DYNLL2 (Dynein light chain) in Cavia porcellus [A0A286XRM8]

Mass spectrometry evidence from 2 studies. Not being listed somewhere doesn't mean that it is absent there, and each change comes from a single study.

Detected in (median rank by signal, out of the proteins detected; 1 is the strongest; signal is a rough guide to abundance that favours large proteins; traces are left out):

- cochlea — #820 of 1300 (1 study)
- retina — #1900 of 6600 (1 study)
- choroid — #3000 of 6700 (1 study)
- sclera — #3000 of 6100 (1 study)